# Cytosolic proteome of blood neutrophils from healthy human donors [1-303 of 1517]

Neutrophils were isolated from the blood of healthy human donors, and the cytosolic fraction was analysed by label-free mass spectrometry. Neutrophils are short-lived granulocytes that rely mainly on glycolysis for energy. Their cytosol also holds proliferating cell nuclear antigen (PCNA), which in these non-dividing cells acts as a scaffold for proteins involved in survival, NADPH oxidase activation and metabolism.

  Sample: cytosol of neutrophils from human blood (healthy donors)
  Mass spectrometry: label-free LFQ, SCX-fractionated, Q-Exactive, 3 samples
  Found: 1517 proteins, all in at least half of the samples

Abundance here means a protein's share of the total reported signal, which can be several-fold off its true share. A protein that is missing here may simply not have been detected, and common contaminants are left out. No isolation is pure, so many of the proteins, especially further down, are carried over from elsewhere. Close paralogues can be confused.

gene	abundance (ppm)	detected in	annotated in
S100A9	46000	3/3	secreted and cytoplasm
S100A8	43000	3/3	secreted and cytoplasm
MYH9	28000	3/3	cytoplasm and cytoskeleton
ANXA1	22000	3/3	nucleus and cytoplasm
GSN	21000	3/3	cytoplasm and cytoskeleton
LCP1	19000	3/3	cytoplasm and cytoskeleton
TKT	17000	3/3	
PKM	17000	3/3	cytoplasm and nucleus
PFN1	17000	3/3	cytoplasm and cytoskeleton
ENO1	16000	3/3	cytoplasm and cell membrane
ANXA3	16000	3/3	
SERPINB1	14000	3/3	secreted and cytoplasm
ARHGDIB	13000	3/3	cytoplasm and cytosol
CORO1A	12000	3/3	cytoplasm and cytoskeleton
MSN	12000	3/3	cell membrane and cytoplasm
S100A6	11000	3/3	nucleus and cytoplasm
ACTN1	11000	3/3	cytoplasm and cytoskeleton
CAT	11000	3/3	peroxisome
S100A12	10000	3/3	secreted and cytoplasm
ALDOA	10000	3/3	cytoplasm and myofibril
B4DVJ0	9800	3/3	
PGK1	8600	3/3	cytoplasm and cytosol
FLNA	8400	3/3	cytoplasm and cell cortex
HSPA1B/HSPA1A	8000	3/3	cytoplasm and cytoskeleton
YWHAZ	8000	3/3	cytoplasm and melanosome
ANXA6	7600	3/3	cytoplasm and melanosome
TPM3	7200	3/3	cytoplasm and cytoskeleton
S100A11	7200	3/3	cytoplasm and nucleus
CAP1	6900	3/3	cell membrane
GAPDH	6700	3/3	cytoplasm and cytosol
PGD	6600	3/3	cytoplasm
LDHA	6300	3/3	cytoplasm
VCL	6300	3/3	cell membrane and cell junction
TALDO1	6300	3/3	nucleus and cytoplasm
PYGL	6300	3/3	cytoplasm and cytosol
TLN1	5800	3/3	cell projection and ruffle membrane
CFL1	5500	3/3	nucleus and cytoplasm
HSPA8	5400	3/3	cytoplasm and melanosome
PPIA	5000	3/3	cytoplasm and secreted
G6PD	5000	3/3	cytoplasm and cytosol
LTA4H	5000	3/3	cytoplasm
HSP90AA1	4600	3/3	nucleus and cytoplasm
S100P	4600	3/3	nucleus and cytoplasm
H2BC13	4500	3/3	nucleus and chromosome
TPI1	4500	3/3	cytoplasm
H1-2	4400	2/3	nucleus and chromosome
MNDA	3900	3/3	nucleus and cytoplasm
ARPC2	3800	3/3	cytoplasm and cytoskeleton
PRDX2	3800	3/3	cytoplasm
YWHAB	3400	3/3	cytoplasm and melanosome
LTF	3400	3/3	secreted and cytoplasmic granule
CAPG	3400	3/3	nucleus and cytoplasm
COTL1	3300	3/3	cytoplasm and cytoskeleton
BASP1	3300	3/3	cell membrane and cell projection
MYL6	3300	3/3	
MPO	3000	3/3	lysosome
TXN	3000	3/3	nucleus and cytoplasm
CLC	2900	3/3	cytoplasm and cytosol
ACTC1/ACTA2/ACTG2/…	2900	3/3	cytoplasm and cytoskeleton
ACTN4	2800	3/3	nucleus and cytoplasm
CALM3	2800	3/3	
GSTP1	2600	3/3	cytoplasm and mitochondrion
HMGB2	2600	3/3	nucleus and chromosome
HK3	2600	3/3	
TUBA1B	2600	3/3	cytoplasm and cytoskeleton
ACTR3	2600	3/3	cytoplasm and cytoskeleton
WDR1	2500	3/3	cytoplasm and cytoskeleton
RAC2	2500	3/3	cytoplasm
GDI2	2300	3/3	cytoplasm and membrane
GMFG	2300	3/3	
LCN2	2300	3/3	secreted and cytoplasmic granule lumen
H1-5	2200	2/3	nucleus and chromosome
IQGAP1	2200	3/3	cell membrane and nucleus
MYL12A	2200	3/3	
UBA1	2200	3/3	cytoplasm and mitochondrion
LSP1	2200	3/3	cell membrane
CAPZB	2100	3/3	cytoplasm and cytoskeleton
EFHD2	2000	3/3	membrane raft
ANXA5	2000	3/3	
ARPC1B	2000	3/3	cytoplasm and cytoskeleton
CLIC1	2000	3/3	nucleus and cytoplasm
ANXA4	1900	3/3	zymogen granule membrane
H2AC14/H2AC12/H2AJ/…	1900	3/3	nucleus and chromosome
S100A4	1900	3/3	secreted and nucleus
UGP2	1900	3/3	cytoplasm
ARPC4	1900	3/3	cytoplasm and cytoskeleton
LDHB	1800	3/3	cytoplasm and mitochondrion
ACTR2	1800	3/3	cytoplasm and cytoskeleton
CAPZA1	1700	3/3	cytoplasm and cytoskeleton
PGAM1	1700	3/3	
PGM1	1700	3/3	cytoplasm
EEF1A1	1700	3/3	cytoplasm and nucleus
ANXA11	1600	3/3	cytoplasm and melanosome
PRDX5	1600	3/3	mitochondrion and cytoplasm
LASP1	1600	3/3	cytoplasm and cell cortex
GSTO1	1600	3/3	cytoplasm and cytosol
NAMPT	1500	3/3	nucleus and cytoplasm
CPNE3	1400	3/3	nucleus and cytoplasm
SERPINB10	1400	3/3	nucleus and cytoplasm
P4HB	1400	3/3	endoplasmic reticulum and melanosome
MDH1	1400	3/3	cytoplasm and cytosol
PARK7	1400	3/3	cell membrane and cytoplasm
H4C1	1400	3/3	nucleus and chromosome
UBB	1400	3/3	
HNRNPA2B1	1400	3/3	nucleus and nucleoplasm
ARHGDIA	1400	3/3	cytoplasm
ANP32A	1400	3/3	nucleus and cytoplasm
SH3BGRL3	1300	3/3	cytoplasm and cytosol
H3C15	1300	2/3	nucleus and chromosome
RAN	1300	3/3	nucleus and cytoplasm
GCA	1300	3/3	cytoplasm and cytoplasmic granule membrane
TUBB4B/TUBB4A	1300	3/3	cytoplasm and cytoskeleton
CA2	1300	3/3	cytoplasm and cell membrane
PRDX6	1200	3/3	cytoplasm and lysosome
PNP	1200	3/3	cytoplasm
FERMT3	1200	3/3	cell projection and podosome
CYRIB	1200	3/3	membrane and mitochondrion
NCF1/NCF1B	1100	3/3	cytoplasm and cytosol
ARG1	1100	3/3	cytoplasm and cytoplasmic granule
YWHAE	1100	3/3	nucleus and cytoplasm
MYO1F	1100	3/3	
VASP	1100	3/3	cytoplasm and cytoskeleton
VCP	1100	3/3	cytoplasm and cytosol
HDGF	1100	3/3	nucleus and cytoplasm
LYZ	1100	3/3	secreted
NCF4	1100	3/3	cytoplasm and cytosol
SPTAN1	1100	3/3	cytoplasm and cytoskeleton
CSE1L	1100	3/3	cytoplasm and nucleus
HCLS1	1000	3/3	membrane and cytoplasm
VAT1	1000	3/3	cytoplasm and mitochondrion
PDCD6IP	1000	3/3	cytoplasm and cytosol
NCF2	1000	3/3	
EEF2	1000	3/3	cytoplasm and nucleus
ARF1/ARF3	990	3/3	Golgi and synapse
HNRNPK	950	3/3	cytoplasm and nucleus
EHD1	940	3/3	recycling endosome membrane and early endosome membrane
HMGB1/HMGB1P1	930	3/3	nucleus and chromosome
AHCY	920	3/3	cytoplasm and melanosome
PGM2	910	3/3	cytoplasm and cytosol
PYCARD	900	3/3	cytoplasm and inflammasome
ARPC3	900	3/3	cytoplasm and cytoskeleton
HSP90AB1	890	3/3	cytoplasm and melanosome
CNN2	870	3/3	
YWHAH	870	3/3	
SPTBN1	800	3/3	cytoplasm and cytoskeleton
FKBP1A	770	3/3	cytoplasm and cytosol
OSTF1	760	3/3	cytoplasm
PADI2	740	3/3	cytoplasm
SH3BGRL	730	3/3	cytoplasm and cytosol
ACLY	730	3/3	cytoplasm and cytosol
PTPN6	730	3/3	cytoplasm and nucleus
TAGLN2	730	3/3	
GSR	720	3/3	mitochondrion and cytoplasm
IDH1	700	3/3	cytoplasm and cytosol
ADSS2	700	3/3	cytoplasm and mitochondrion
BLVRB	690	3/3	cytoplasm
TUBB	680	3/3	cytoplasm and cytoskeleton
CPPED1	670	3/3	cytoplasm
NHERF1	660	3/3	cytoplasm and apical cell membrane
NCL	660	3/3	nucleus and nucleolus
NME2	660	3/3	cytoplasm and cell projection
RHOA/RHOC	640	3/3	cell membrane and cytoplasm
HBG1	630	3/3	
NPEPPS	630	3/3	cytoplasm and cytosol
NPM1	620	3/3	nucleus and nucleolus
CTSG	620	3/3	cell membrane and cytoplasmic granule
PEBP1	620	3/3	cytoplasm
DEFA3/DEFA1	620	3/3	secreted
ALB	620	3/3	secreted
TMSB4X	620	2/3	cytoplasm and cytoskeleton
EIF4A1	610	3/3	cytoplasm and perinuclear region
KPNB1	600	3/3	cytoplasm and nucleus
LRRFIP1	600	3/3	nucleus and cytoplasm
VPS35	600	3/3	cytoplasm and membrane
TWF2	580	3/3	cytoplasm and cytoskeleton
PADI4	570	3/3	cytoplasm and nucleus
PSME1	570	3/3	
MMP9	570	3/3	secreted and extracellular space
PSMD11	560	3/3	nucleus and cytoplasm
PPP2R1A	560	3/3	cytoplasm and nucleus
RNH1	550	3/3	cytoplasm and nucleus
ARPC5	550	3/3	cytoplasm and cytoskeleton
ALDOC	550	3/3	
PDIA3	540	3/3	endoplasmic reticulum and melanosome
BPI	540	3/3	secreted and cytoplasmic granule membrane
DBNL	540	3/3	cytoplasm and cytoskeleton
CCT8	530	3/3	cytoplasm and cytoskeleton
RAD23B	530	3/3	nucleus and cytoplasm
ATP6V1A	530	3/3	cytoplasm and cytosol
ATP6V1B2	520	3/3	apical cell membrane and melanosome
CLTC	520	3/3	cytoplasmic vesicle membrane and membrane
STIP1	520	3/3	cytoplasm and nucleus
GBE1	510	3/3	
RNASE3	510	3/3	secreted
MAPK1	510	3/3	cytoplasm and cytoskeleton
CALR	510	3/3	endoplasmic reticulum and cytoplasm
ELANE	510	3/3	cytoplasmic vesicle and phagosome
HSPA5	500	3/3	endoplasmic reticulum and melanosome
RHOG	500	3/3	cell membrane
ALOX5	500	3/3	cytoplasm and nucleus
BIN2	500	3/3	cytoplasm and cell projection
TSN	490	3/3	cytoplasm and nucleus
HNRNPU	480	3/3	nucleus and chromosome
HNRNPA1	480	3/3	nucleus and cytoplasm
MAPRE1	480	3/3	cytoplasm and cytoskeleton
NAGK	460	3/3	
VIM	460	3/3	cytoplasm and cytoskeleton
RAB7A	450	3/3	cytoplasmic vesicle and phagosome membrane
TUBA4A	450	3/3	cytoplasm and cytoskeleton
PCMT1	450	3/3	cytoplasm and cytosol
PLIN3	450	3/3	lipid droplet and endosome membrane
ZYX	440	3/3	cytoplasm and cytoskeleton
ARHGAP1	440	3/3	cytoplasm
EIF5A/EIF5AL1/EIF5A2	430	3/3	cytoplasm and nucleus
PSMA7	430	3/3	cytoplasm and nucleus
STMN1	420	3/3	cytoplasm and cytoskeleton
NAPRT	420	3/3	cytoplasm and cytosol
CPNE1	420	3/3	nucleus and cytoplasm
TBCA	420	3/3	cytoplasm and cytoskeleton
MTHFD1	410	3/3	cytoplasm
EEF1D	410	3/3	nucleus
MYH14	390	2/3	
PLCG2	390	3/3	membrane raft
TMOD3	390	3/3	cytoplasm and cytoskeleton
YWHAG	390	3/3	cytoplasm and cytosol
NQO2	390	3/3	cytoplasm
APEH	380	3/3	cytoplasm
YWHAQ	380	3/3	cytoplasm
PSMA4	380	3/3	cytoplasm and nucleus
GLRX	380	3/3	cytoplasm
DDX39B	380	3/3	nucleus and cytoplasm
GRB2	380	3/3	nucleus and cytoplasm
HPRT1	370	3/3	cytoplasm
HSPA4	370	3/3	cytoplasm
PGLS	370	3/3	cytoplasm
PSMA5	370	3/3	cytoplasm and nucleus
DYNC1H1	370	3/3	cytoplasm and cytoskeleton
RAB11B	360	3/3	recycling endosome membrane and cytoplasmic vesicle
XRCC6	360	3/3	nucleus and chromosome
ARHGAP25	360	3/3	
WAS	360	3/3	cytoplasm and cytoskeleton
HNRNPC	360	3/3	nucleus
EEF1G	350	3/3	
APEX1	350	3/3	nucleus and nucleolus
EZR	350	3/3	apical cell membrane and cell projection
APRT	350	3/3	cytoplasm
PCBP1	350	3/3	nucleus and cytoplasm
SERPINA1	350	3/3	secreted and endoplasmic reticulum
CDC42	350	3/3	cell membrane and cytoplasm
WARS1	340	3/3	cytoplasm
HNRNPD	340	3/3	nucleus and cytoplasm
PSME2	340	3/3	
hCG_1993905	340	3/3	
CAND1	330	3/3	cytoplasm and nucleus
RNPEP	330	3/3	secreted
PRDX1	330	3/3	cytoplasm and melanosome
DDT/DDTL	320	3/3	cytoplasm
GNAI2	320	3/3	cytoplasm and cytoskeleton
UBE2N/UBE2NL	310	3/3	nucleus and cytoplasm
HSP90B1	310	3/3	endoplasmic reticulum and sarcoplasmic reticulum lumen
CBX3	310	3/3	nucleus
TYMP	310	3/3	
CAPN1	310	3/3	cytoplasm and cell membrane
TPM4	300	3/3	cytoplasm and cytoskeleton
ANXA7	300	3/3	
PSMB1	300	3/3	cytoplasm and nucleus
IQGAP2	300	3/3	
CCT2	300	3/3	cytoplasm
CAST	300	3/3	
ROCK1	300	3/3	cytoplasm and cytoskeleton
RNASE2	300	3/3	lysosome and cytoplasmic granule
DPP3	290	3/3	cytoplasm and cytosol
PRAM1	290	3/3	
SEPTIN6	290	3/3	cytoplasm and cytoskeleton
PSMA1	290	3/3	cytoplasm and nucleus
SET/SETSIP	290	3/3	cytoplasm and cytosol
CYFIP2	290	3/3	cytoplasm and nucleus
SLK	280	3/3	cytoplasm
CAB39	280	3/3	cytoplasm
GLOD4	280	3/3	mitochondrion
UBE2V1	280	3/3	nucleus
CCT6A	280	3/3	cytoplasm
AKR1A1	280	3/3	cytoplasm and cytosol
PSMA3	280	3/3	cytoplasm and nucleus
STXBP2	280	3/3	
CSTB	280	3/3	cytoplasm and nucleus
STK4	270	3/3	cytoplasm and nucleus
PPIB	270	3/3	virion and endoplasmic reticulum
OLA1	270	3/3	cytoplasm and nucleus
TXNRD1	270	3/3	cytoplasm and nucleus
PACSIN2	270	3/3	cytoplasm and cytoskeleton
FLII	270	3/3	nucleus and cytoplasm
RAB11FIP1	270	3/3	recycling endosome and cytoplasmic vesicle
PRTN3	270	3/3	cytoplasmic granule and secreted
APBB1IP	270	3/3	cell membrane and cell projection
CORO7	270	3/3	Golgi and cytoplasmic vesicle
STK10	260	3/3	cell membrane
MTPN	260	3/3	cytoplasm and nucleus
PA2G4	260	3/3	cytoplasm and nucleus
AMPD3	260	3/3	
PDXK	260	3/3	cytoplasm and cytosol
HNRNPL	260	3/3	nucleus and nucleoplasm
SOD1	260	3/3	cytoplasm and nucleus

Red-cell haemoglobin outranks every neutrophil protein, so the preparation carries erythrocyte contamination. Among neutrophil proteins the calprotectin subunits S100A8 and S100A9 lead, followed by actin-cytoskeleton regulators (myosin-9, gelsolin, plastin-2, profilin-1, coronin-1A) and the myeloid serpin SERPINB1, as expected for neutrophils. Glycolytic and pentose-phosphate enzymes are prominent, among them pyruvate kinase, enolase, aldolase, GAPDH, transketolase, transaldolase and G6PD. Histones H2B and H1.2 also appear, which suggests some nuclear material in the fraction.